## Cfap410 (Cilia- and flagella-associated protein 410) in Mus musculus

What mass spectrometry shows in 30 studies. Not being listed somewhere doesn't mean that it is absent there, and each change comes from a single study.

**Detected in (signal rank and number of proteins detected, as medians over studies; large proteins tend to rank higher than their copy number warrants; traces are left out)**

  pancreatic epithelial cells; #430 of 5400 (1 study)
  femur; #690 of 6200 (1 study)
  forearm bone; #770 of 6400 (1 study)
  pelvis; #770 of 6100 (1 study)
  calvaria; #1500 of 4600 (1 study)
  dorsal root ganglion; #3000 of 8800 (2 studies, 2800 to 3100)
  sciatic nerve; #2700 of 6700 (4 studies, 1200 to 3800)
  glomerulus; #3400 of 7400 (2 studies, 2500 to 4300)
  Neuro-2a cells; #3400 of 7200 (2 studies, 1700 to 5100)
  round spermatids; #3200 of 6100 (2 studies, 3100 to 3400)
  hematopoietic progenitor cells; #3800 of 6600 (1 study)
  Hepa 1-6 cells; #4600 of 7800 (1 study)
  neural progenitor cells; #4200 of 6300 (1 study)
  spermatocytes; #4400 of 7000 (1 study)
  neuroblastoma tumor; #4800 of 8200 (2 studies, 4300 to 5400)
  testis; #5100 of 8400 (3 studies, 3900 to 6700)
  brain; #5400 of 7800 (3 studies, 1300 to 5600)
  pancreatic islets; #5800 of 8500 (2 studies, 5700 to 5900)
  glomeruli; #6300 of 9700 (1 study)
  embryonic fibroblasts; #6100 of 8800 (1 study)
  lung; #6700 of 9700 (1 study)
  liver; #7000 of 11000 (1 study)

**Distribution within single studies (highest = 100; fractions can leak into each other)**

  sciatic nerve 100, dorsal root ganglion 30, dorsal spinal cord 8, paw skin 5

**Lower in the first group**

  4 weeks vs 1 week of age [brain of C57BL/6J mice]: 2-fold (n=9)

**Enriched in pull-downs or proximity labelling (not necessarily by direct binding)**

  anti-RBM5 mouse antibody pull-down vs no-antibody control, wild type [brain tissue of wild-type and R6/2 Huntington's disease model mice, co-immunoprecipitation]: quantified only in WT RBM5 mouse Ab (n=4)
  anti-RBM5 mouse antibody pull-down vs no-antibody control, R6/2 model [brain tissue of wild-type and R6/2 Huntington's disease model mice, co-immunoprecipitation]: quantified only in HD RBM5 mouse Ab (n=4)
  wild-type bait pull-down vs control pull-down [affinity pull-downs from cultured mouse cells]: quantified only in wild-type bait (n=3)

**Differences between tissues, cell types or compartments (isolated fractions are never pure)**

  dorsal spinal cord vs dorsal root ganglia [Mus musculus]: 3.5-fold lower (n=6)